**Sus scrofa XP_005657028, E3 ubiquitin/ISG15 ligase TRIM25**

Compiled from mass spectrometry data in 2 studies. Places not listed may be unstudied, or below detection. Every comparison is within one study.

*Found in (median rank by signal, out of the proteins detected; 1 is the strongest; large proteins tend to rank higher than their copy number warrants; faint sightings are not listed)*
- liver — rank 740 of 1500 (1 study)
- adenohypophysis — rank 1600 of 2600 (1 study)

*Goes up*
- GHR knockout vs wild type, in adenohypophysis of 6-month-old pigs: 2.1x (n=4)